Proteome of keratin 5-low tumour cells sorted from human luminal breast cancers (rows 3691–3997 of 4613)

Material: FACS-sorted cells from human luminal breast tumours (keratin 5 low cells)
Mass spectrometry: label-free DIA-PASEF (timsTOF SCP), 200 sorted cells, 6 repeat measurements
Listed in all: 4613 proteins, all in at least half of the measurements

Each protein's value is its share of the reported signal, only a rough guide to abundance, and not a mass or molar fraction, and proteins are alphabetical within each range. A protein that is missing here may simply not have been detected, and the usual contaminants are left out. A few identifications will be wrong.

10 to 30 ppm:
symbol	name
AASDHPPT	L-aminoadipate-semialdehyde dehydrogenase-phosphopantetheinyl transferase
ABCB7	Iron-sulfur clusters transporter ABCB7, mitochondrial
ACO1	Cytoplasmic aconitate hydratase
ACSS3	Acyl-CoA synthetase short-chain family member 3, mitochondrial
AFTPH	Aftiphilin
AKAP8	A-kinase anchor protein 8
ALKBH5	RNA demethylase ALKBH5
ALOX5	Polyunsaturated fatty acid 5-lipoxygenase
AMPD2	AMP deaminase 2
ARFGAP1	ADP-ribosylation factor GTPase-activating protein 1
ARFGEF2	Brefeldin A-inhibited guanine nucleotide-exchange protein 2
ARHGAP39	Rho GTPase-activating protein 39
ARHGEF16	Rho guanine nucleotide exchange factor 16
ARIH1	E3 ubiquitin-protein ligase ARIH1
ASCC3	Activating signal cointegrator 1 complex subunit 3
ASL	Argininosuccinate lyase
ATG7	Ubiquitin-like modifier-activating enzyme ATG7
ATM	Serine-protein kinase ATM
ATRX	Transcriptional regulator ATRX
BCR	Breakpoint cluster region protein
BMI1	Polycomb complex protein BMI-1
BORCS6	BLOC-1-related complex subunit 6
BPTF	Nucleosome-remodeling factor subunit BPTF
BRAT1	Integrator complex assembly factor BRAT1
BRD1	Bromodomain-containing protein 1
C1orf122	Uncharacterized protein C1orf122
C1orf198	Uncharacterized protein C1orf198
C2CD5	C2 domain-containing protein 5
CASC3	Protein CASC3
CBX8	Chromobox protein homolog 8
CCDC137	Coiled-coil domain-containing protein 137
CDC42EP1	Cdc42 effector protein 1
CDK13	Cyclin-dependent kinase 13
CDK5	Cyclin-dependent kinase 5
CDKAL1	Threonylcarbamoyladenosine tRNA methylthiotransferase
CHD1	Chromodomain-helicase-DNA-binding protein 1
CHEK2	Serine/threonine-protein kinase Chk2
CHMP5	Charged multivesicular body protein 5
CLASP1	CLIP-associating protein 1
CLGN	Calmegin
CLIC6	Chloride intracellular channel protein 6
CLIP1	CAP-Gly domain-containing linker protein 1
COG6	Conserved oligomeric Golgi complex subunit 6
COMMD6	COMM domain-containing protein 6
CPEB4	Cytoplasmic polyadenylation element-binding protein 4
CPM	Carboxypeptidase M
CRTC3	CREB-regulated transcription coactivator 3
CSNK2A2	Casein kinase II subunit alpha'
CTPS1	CTP synthase 1
CTSA	Lysosomal protective protein
CWF19L1	CWF19-like protein 1
CYP20A1	Cytochrome P450 20A1
DCTD	Deoxycytidylate deaminase
DCUN1D1	DCN1-like protein 1
DDTL	D-dopachrome decarboxylase-like protein
DDX20	Probable ATP-dependent RNA helicase DDX20
DDX49	Probable ATP-dependent RNA helicase DDX49
DGUOK	Deoxyguanosine kinase, mitochondrial
DHX33	ATP-dependent RNA helicase DHX33
DHX36	ATP-dependent DNA/RNA helicase DHX36
DHX38	Pre-mRNA-splicing factor ATP-dependent RNA helicase PRP16
DHX8	ATP-dependent RNA helicase DHX8
DIAPH1	Protein diaphanous homolog 1
DLG3	Disks large homolog 3
DMAC2	Distal membrane-arm assembly complex protein 2
DNAJB12	DnaJ homolog subfamily B member 12
DNAJB6	DnaJ homolog subfamily B member 6
DNAJC17	DnaJ homolog subfamily C member 17
DOP1B	Protein DOP1B
DUS3L	tRNA-dihydrouridine(47) synthase [NAD(P)(+)]-like
DUSP3	Dual specificity protein phosphatase 3
EDEM3	ER degradation-enhancing alpha-mannosidase-like protein 3
EEA1	Early endosome antigen 1
EED	Polycomb protein EED
EEFSEC	Selenocysteine-specific elongation factor
EHHADH	Peroxisomal bifunctional enzyme
EHMT1	Histone-lysine N-methyltransferase EHMT1
EIF2AK2	Interferon-induced, double-stranded RNA-activated protein kinase
EIF2B1	Translation initiation factor eIF2B subunit alpha
EIF2B2	Translation initiation factor eIF2B subunit beta
EIF4G3	Eukaryotic translation initiation factor 4 gamma 3
ENGASE	Cytosolic endo-beta-N-acetylglucosaminidase
ENOSF1	Mitochondrial enolase superfamily member 1
EPB41	Protein 4.1
EPS8L1	Epidermal growth factor receptor kinase substrate 8-like protein 1
ESF1	ESF1 homolog
EXOC6B	Exocyst complex component 6B
EXOC7	Exocyst complex component 7
FAF1	FAS-associated factor 1
FAM177A1	Protein FAM177A1
FAM91A1	Protein FAM91A1
FBXL18	F-box/LRR-repeat protein 18
FBXW9	F-box/WD repeat-containing protein 9
FCSK	L-fucose kinase
FIBP	Acidic fibroblast growth factor intracellular-binding protein
FKBP15	FK506-binding protein 15
FOCAD	Focadhesin
FSCN1	Fascin
FTO	Alpha-ketoglutarate-dependent dioxygenase FTO
FXN	Frataxin, mitochondrial
GCC2	GRIP and coiled-coil domain-containing protein 2
GDPD1	Lysophospholipase D GDPD1
GEMIN4	Gem-associated protein 4
GEMIN6	Gem-associated protein 6
GLI3	Transcriptional activator GLI3
GOLGA3	Golgin subfamily A member 3
GOLGA4	Golgin subfamily A member 4
GOLGA7	Golgin subfamily A member 7
GOLPH3L	Golgi phosphoprotein 3-like
GPATCH8	G patch domain-containing protein 8
GSTM2	Glutathione S-transferase Mu 2
GTF2H2C	General transcription factor IIH subunit 2-like protein
GUF1	Translation factor GUF1, mitochondrial
HDAC6	Protein deacetylase HDAC6
HECTD3	E3 ubiquitin-protein ligase HECTD3
HERC4	Probable E3 ubiquitin-protein ligase HERC4
HEXIM1	Protein HEXIM1
HIRA	Protein HIRA
IFT172	Intraflagellar transport protein 172 homolog
IMPACT	Protein IMPACT
INPP5K	Inositol polyphosphate 5-phosphatase K
INSR	Insulin receptor
INTS8	Integrator complex subunit 8
IPO9	Importin-9
IQGAP3	Ras GTPase-activating-like protein IQGAP3
ISY1	Pre-mRNA-splicing factor ISY1 homolog
ITGA5	Integrin alpha-5
ITPRIPL2	Inositol 1,4,5-trisphosphate receptor-interacting protein-like 2
JMJD6	Bifunctional arginine demethylase and lysyl-hydroxylase JMJD6
KDM1B	Lysine-specific histone demethylase 2
KEAP1	Kelch-like ECH-associated protein 1
KMT2C	Histone-lysine N-methyltransferase 2C
LAMB2	Laminin subunit beta-2
LANCL2	LanC-like protein 2
LDHD	Probable D-lactate dehydrogenase, mitochondrial
LIMD1	LIM domain-containing protein 1
LLGL1	Lethal(2) giant larvae protein homolog 1
LMCD1	LIM and cysteine-rich domains protein 1
LMTK2	Serine/threonine-protein kinase LMTK2
LSM1	U6 snRNA-associated Sm-like protein LSm1
MADD	MAP kinase-activating death domain protein
MAFF	Transcription factor MafF
MAP1S	Microtubule-associated protein 1S
MAP2K4	Dual specificity mitogen-activated protein kinase kinase 4
MAPKAPK2	MAP kinase-activated protein kinase 2
MAZ	Myc-associated zinc finger protein
MCMBP	Mini-chromosome maintenance complex-binding protein
MDP1	Magnesium-dependent phosphatase 1
MED13L	Mediator of RNA polymerase II transcription subunit 13-like
MED16	Mediator of RNA polymerase II transcription subunit 16
MED17	Mediator of RNA polymerase II transcription subunit 17
MED4	Mediator of RNA polymerase II transcription subunit 4
METAP2	Methionine aminopeptidase 2
MGMT	Methylated-DNA--protein-cysteine methyltransferase
MICU1	Calcium uptake protein 1, mitochondrial
MON2	Protein MON2 homolog
MSH3	DNA mismatch repair protein Msh3
MSTO1	Protein misato homolog 1
NAA50	N-alpha-acetyltransferase 50
NACC1	Nucleus accumbens-associated protein 1
NDST1	Bifunctional heparan sulfate N-deacetylase/N-sulfotransferase 1
NEDD8	Ubiquitin-like protein NEDD8
NEMF	Ribosome quality control complex subunit NEMF
NFRKB	Nuclear factor related to kappa-B-binding protein
NFXL1	NF-X1-type zinc finger protein NFXL1
NGDN	Neuroguidin
NHLRC2	NHL repeat-containing protein 2
NKIRAS2	NF-kappa-B inhibitor-interacting Ras-like protein 2
NKTR	NK-tumor recognition protein
NLRP2	NACHT, LRR and PYD domains-containing protein 2
NOA1	Nitric oxide-associated protein 1
NOL11	Nucleolar protein 11
NR2F6	Nuclear receptor subfamily 2 group F member 6
NRDC	Nardilysin
NT5DC2	5'-nucleotidase domain-containing protein 2
NVL	Nuclear valosin-containing protein-like
OGFR	Opioid growth factor receptor
OMA1	Metalloendopeptidase OMA1, mitochondrial
OSBPL1A	Oxysterol-binding protein-related protein 1
OSBPL6	Oxysterol-binding protein-related protein 6
OSBPL9	Oxysterol-binding protein-related protein 9
OSTF1	Osteoclast-stimulating factor 1
OXSR1	Serine/threonine-protein kinase OSR1
P4HTM	Transmembrane prolyl 4-hydroxylase
PAPOLA	Poly(A) polymerase alpha
PAPOLG	Poly(A) polymerase gamma
PDE4DIP	Myomegalin
PDLIM4	PDZ and LIM domain protein 4
PFDN1	Prefoldin subunit 1
PGM1	Phosphoglucomutase-1
PGM3	Phosphoacetylglucosamine mutase
PHC1	Polyhomeotic-like protein 1
PHIP	PH-interacting protein
PHYHD1	Phytanoyl-CoA dioxygenase domain-containing protein 1
PKN1	Serine/threonine-protein kinase N1
PNPLA4	Patatin-like phospholipase domain-containing protein 4
POLR3C	DNA-directed RNA polymerase III subunit RPC3
POP4	Ribonuclease P protein subunit p29
PPP1R12C	Protein phosphatase 1 regulatory subunit 12C
PPP2R5D	Serine/threonine-protein phosphatase 2A 56 kDa regulatory subunit delta isoform
PPP4R3A	Serine/threonine-protein phosphatase 4 regulatory subunit 3A
PPP6C	Serine/threonine-protein phosphatase 6 catalytic subunit
PPTC7	Protein phosphatase PTC7 homolog
PRKAA2	5'-AMP-activated protein kinase catalytic subunit alpha-2
PRKAG1	5'-AMP-activated protein kinase subunit gamma-1
PRMT6	Protein arginine N-methyltransferase 6
PRODH	Proline dehydrogenase 1, mitochondrial
PTCD1	Pentatricopeptide repeat-containing protein 1, mitochondrial
PTPN12	Tyrosine-protein phosphatase non-receptor type 12
PTRHD1	Putative peptidyl-tRNA hydrolase PTRHD1
RABGAP1	Rab GTPase-activating protein 1
RABGEF1	Rab5 GDP/GTP exchange factor
RAMAC	RNA guanine-N7 methyltransferase activating subunit
RASA1	Ras GTPase-activating protein 1
RBFOX3	RNA binding protein fox-1 homolog 3
RCE1	CAAX prenyl protease 2
RERE	Arginine-glutamic acid dipeptide repeats protein
RIPK2	Receptor-interacting serine/threonine-protein kinase 2
RNF113A	E3 ubiquitin-protein ligase RNF113A
RNF126	E3 ubiquitin-protein ligase RNF126
RNF31	E3 ubiquitin-protein ligase RNF31
ROCK2	Rho-associated protein kinase 2
RPE	Ribulose-phosphate 3-epimerase
RPS6KA2	Ribosomal protein S6 kinase alpha-2
RPS6KA4	Ribosomal protein S6 kinase alpha-4
RPTOR	Regulatory-associated protein of mTOR
RXRG	Retinoic acid receptor RXR-gamma
SENP1	Sentrin-specific protease 1
SH3BGRL3	SH3 domain-binding glutamic acid-rich-like protein 3
SIRT2	NAD-dependent protein deacetylase sirtuin-2
SLC12A7	Solute carrier family 12 member 7
SMC5	Structural maintenance of chromosomes protein 5
SNAPIN	SNARE-associated protein Snapin
SNCG	Gamma-synuclein
SNIP1	Smad nuclear-interacting protein 1
SNX12	Sorting nexin-12
SNX18	Sorting nexin-18
SNX4	Sorting nexin-4
SPEN	Msx2-interacting protein
SRC	Proto-oncogene tyrosine-protein kinase Src
SRCIN1	SRC kinase signaling inhibitor 1
STAM	Signal transducing adapter molecule 1
STAT2	Signal transducer and activator of transcription 2
STK26	Serine/threonine-protein kinase 26
SUMF1	Formylglycine-generating enzyme
SUZ12	Polycomb protein SUZ12
TAF1L	Transcription initiation factor TFIID subunit 1-like
TAF9	Transcription initiation factor TFIID subunit 9
TAOK1	Serine/threonine-protein kinase TAO1
TAOK2	Serine/threonine-protein kinase TAO2
TBC1D10A	TBC1 domain family member 10A
TBC1D9B	TBC1 domain family member 9B
TBCD	Tubulin-specific chaperone D
TBK1	Serine/threonine-protein kinase TBK1
TBL1X	F-box-like/WD repeat-containing protein TBL1X
TGS1	Trimethylguanosine synthase
THUMPD3	tRNA (guanine(6)-N(2))-methyltransferase THUMP3
TIPRL	TIP41-like protein
TK2	Thymidine kinase 2, mitochondrial
TMCC1	Transmembrane and coiled-coil domains protein 1
TMED8	Protein TMED8
TMEM192	Transmembrane protein 192
TMEM223	Transmembrane protein 223
TMF1	TATA element modulatory factor
TNRC6B	Trinucleotide repeat-containing gene 6B protein
TOE1	Target of EGR1 protein 1
TOM1L1	TOM1-like protein 1
TPMT	Thiopurine S-methyltransferase
TRAM1	Translocating chain-associated membrane protein 1
TRMT2A	tRNA (uracil-5-)-methyltransferase homolog A
TRUB1	Pseudouridylate synthase TRUB1
TSN	Translin
TTC38	Tetratricopeptide repeat protein 38
TUBGCP2	Gamma-tubulin complex component 2
TUSC3	Dolichyl-diphosphooligosaccharide--protein glycosyltransferase subunit TUSC3
TXN2	Thioredoxin, mitochondrial
UBE4B	Ubiquitin conjugation factor E4 B
UBFD1	Ubiquitin domain-containing protein UBFD1
UBR7	Putative E3 ubiquitin-protein ligase UBR7
UHRF2	E3 ubiquitin-protein ligase UHRF2
USP9X	Ubiquitin carboxyl-terminal hydrolase 9X
VEZF1	Vascular endothelial zinc finger 1
VPS18	Vacuolar protein sorting-associated protein 18 homolog
VPS26C	Vacuolar protein sorting-associated protein 26C
VPS35L	VPS35 endosomal protein-sorting factor-like
VPS53	Vacuolar protein sorting-associated protein 53 homolog
VRK1	Serine/threonine-protein kinase VRK1
WASHC2A	WASH complex subunit 2A
WASHC3	WASH complex subunit 3
WDR24	GATOR2 complex protein WDR24
WDR59	GATOR2 complex protein WDR59
WDR89	WD repeat-containing protein 89
WIPF2	WAS/WASL-interacting protein family member 2
WWC3	Protein WWC3
XIAP	E3 ubiquitin-protein ligase XIAP
YJU2	Splicing factor YJU2
YWHAQ	14-3-3 protein theta
ZC3H7A	Zinc finger CCCH domain-containing protein 7A
ZER1	Protein zer-1 homolog
ZFYVE19	Abscission/NoCut checkpoint regulator
ZNF22	Zinc finger protein 22
ZNF318	Zinc finger protein 318
ZNF48	Zinc finger protein 48
ZNF592	Zinc finger protein 592
ZNF629	Zinc finger protein 629
ZNF687	Zinc finger protein 687
ZNF787	Zinc finger protein 787